Title: Mus musculus Ctnnal1 Alpha-catulin

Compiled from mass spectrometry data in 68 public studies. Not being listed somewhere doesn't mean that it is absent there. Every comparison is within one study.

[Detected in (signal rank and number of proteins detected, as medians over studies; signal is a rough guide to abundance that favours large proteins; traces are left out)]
dorsal root ganglion — rank 960 of 7900 (3 studies, 850 to 2600)
cortical astrocytes — rank 900 of 6500 (1 study)
small intestine — rank 930 of 5200 (1 study)
sciatic nerve — rank 1000 of 5500 (6 studies, 300 to 1600)
large intestine — rank 1200 of 7300 (1 study)
peripheral nerve — rank 830 of 2900 (1 study)
kidney glomerulus — rank 1400 of 8800 (1 study)
gonadal adipose tissue — rank 1500 of 6400 (1 study)
podocytes — rank 1400 of 5500 (2 studies, 690 to 2200)
glomeruli — rank 1900 of 9700 (1 study)
subcutaneous white adipose tissue — rank 1600 of 6100 (1 study)
thoracic aorta — rank 2000 of 7900 (1 study)
glomerulus — rank 2400 of 6300 (3 studies, 1900 to 3500)
cortico-hippocampal neurons — rank 1900 of 3800 (1 study)
stomach — rank 2800 of 7400 (2 studies, 820 to 4800)
ovary — rank 3000 of 6900 (2 studies, 2000 to 4000)
GT1-7 cells — rank 2400 of 4200 (1 study)
B16-F10 cells — rank 3200 of 7400 (1 study)
brain endothelial cells — rank 3000 of 6400 (2 studies, 3000 to 3100)
testis — rank 3700 of 8900 (2 studies, 3300 to 4100)
cortical cultures — rank 2600 of 4200 (1 study)
embryonic fibroblasts — rank 3600 of 8200 (3 studies, 940 to 4500)
embryonic stem cells — rank 3400 of 7000 (6 studies, 1200 to 4900)
lung — rank 3200 of 6000 (4 studies, 1600 to 4900)
E0771 cells — rank 3600 of 6000 (1 study)
brain — rank 4100 of 7500 (6 studies, 680 to 7000)
kidney — rank 3900 of 6400 (6 studies, 750 to 5500)
heart left ventricle — rank 3600 of 5100 (1 study)
MIN6 cells — rank 4700 of 8300 (1 study)
colon — rank 4500 of 7500 (3 studies, 2700 to 6100)
Hepa 1-6 cells — rank 4700 of 7800 (1 study)
forebrain — rank 4700 of 7600 (1 study)
pancreas — rank 5400 of 7900 (1 study)
liver — rank 6000 of 8600 (3 studies, 780 to 6100)

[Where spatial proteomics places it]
plasma membrane — E14TG2a cells

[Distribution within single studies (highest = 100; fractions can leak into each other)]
podocytes 100
kidney 100, brain 51, liver 49
liver 100, skeletal muscle 83, kidney 81, heart 71, down to spleen 19
dorsal root ganglion 100, sciatic nerve 84, paw skin 10, dorsal spinal cord 6

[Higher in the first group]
Zbed6 knockout vs wild type — C2C12 mouse myoblast cells — 1.7-fold
day 3 vs day 0 of reprogramming, wild-type — mouse embryonic fibroblasts and early iPSC colonies during reprogramming with Yamanaka factors — 4.3-fold (n=3)
24 h of epiblast-like cell induction vs untreated — mouse embryonic stem cells (E14TG2a) differentiated towards epiblast-like cells — 2.1-fold (n=4)
2iL to serum/LIF for 7 days vs 2iL — mouse E14Tg2a embryonic stem cells — quantified only in SL day 7 (n=3)
PD0325901 only (CHIR99021 withdrawn) for 3 days vs 2iL — mouse E14Tg2a embryonic stem cells — 3.3-fold (n=3)
30% caloric restriction vs ad libitum feeding, both with vehicle — kidney of adult male C57Bl6 mice — quantified only in restriction + vehicle (n=5)
450 mOsm/l medium vs 350 mOsm/l control, both at 37 °C — quiescent primary lung fibroblasts from mice, grown to confluence in culture — 1.6-fold (n=2)
32 °C vs 37 °C, both in 350 mOsm/l medium — quiescent primary lung fibroblasts from mice, grown to confluence in culture — 1.4-fold (n=2)
tirapazamine-resistant subline (kept in 5 µM tirapazamine) vs parental line — mouse MH22a hepatoma cells — 1.4-fold (n=3)

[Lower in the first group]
200 nM halofuginone (5 h) vs untreated, in eIF2α S/S cells — mouse embryonic fibroblasts with wild-type eIF2α (S/S) — 1.5-fold (n=2)
200 nM halofuginone (5 h) vs untreated, in eIF2α A/A cells — mouse embryonic fibroblasts with non-phosphorylatable eIF2α (S51A, A/A) — 1.4-fold (n=2)
2i + LIF medium vs serum + LIF medium — 46C mouse embryonic stem cells — 1.6-fold (n=2)
96 h vs 0 h — mouse embryonic stem cell-derived gastruloids — 1.6-fold (n=3)
48 h vs 0 h — mouse embryonic stem cell-derived gastruloids — 2-fold (n=3)
120 h vs 0 h — mouse embryonic stem cell-derived gastruloids — 1.7-fold (n=3)
heterozygous Chchd10 mutant knock-in vs wild type — heart tissue of mice — 1.8-fold (n=4)
anti-THSD7A IgG vs control IgG, in wild-type mice — isolated glomeruli of mice — 2-fold (n=7)
smooth muscle-specific LRP1 knockout vs wild type — superior mesenteric artery of 14-week-old mice — quantified only in wild type (n=4)

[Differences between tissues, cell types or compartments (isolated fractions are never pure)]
dorsal spinal cord vs dorsal root ganglia — Mus musculus — 16-fold lower (n=6)
kidney vs brain — Mus musculus — 1.9-fold higher (n=2)
podocytes vs endothelial cells — Mus musculus — quantified only in podocyte (n=5)

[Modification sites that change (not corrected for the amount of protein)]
S373 phosphorylation (O88327): HBSS starvation (1 h) vs fed DMEM, in ULK1-re-expressing cells — ULK1/ULK2 double knockout mouse embryonic fibroblasts — 1.5-fold lower (n=5)
S373 phosphorylation (O88327): 450 mOsm/l medium vs 350 mOsm/l control, both at 37 °C — quiescent primary lung fibroblasts from mice, grown to confluence in culture — 1.8-fold higher (n=2)
S373 phosphorylation (O88327): 32 °C vs 37 °C, both in 350 mOsm/l medium — quiescent primary lung fibroblasts from mice, grown to confluence in culture — 2.4-fold higher (n=2)
S537 phosphorylation (O88327): 450 mOsm/l medium vs 350 mOsm/l control, both at 37 °C — quiescent primary lung fibroblasts from mice, grown to confluence in culture — 2.1-fold higher (n=2)
S537 phosphorylation (O88327): 32 °C vs 37 °C, both in 350 mOsm/l medium — quiescent primary lung fibroblasts from mice, grown to confluence in culture — 1.7-fold higher (n=2)